## B7Z507 cDNA FLJ51036, highly similar to Matrix metalloproteinase-9 (EC3.4.24.35), Homo sapiens

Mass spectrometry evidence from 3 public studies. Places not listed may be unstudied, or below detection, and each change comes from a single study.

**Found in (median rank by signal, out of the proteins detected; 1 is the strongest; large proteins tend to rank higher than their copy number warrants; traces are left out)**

leukocytes; #440 of 880 (1 study)

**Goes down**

E6 medium (no FGF2 or TGFβ, 48 h) vs E8 medium [conditioned culture medium of human Man-13 embryonic stem cells]: 7.5× (n=4)

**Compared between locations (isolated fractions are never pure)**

blood vessels vs alveoli [laser-microdissected formalin-fixed paraffin-embedded lung sections from people with idiopathic pulmonary fibrosis]: 2.6× higher (n=3)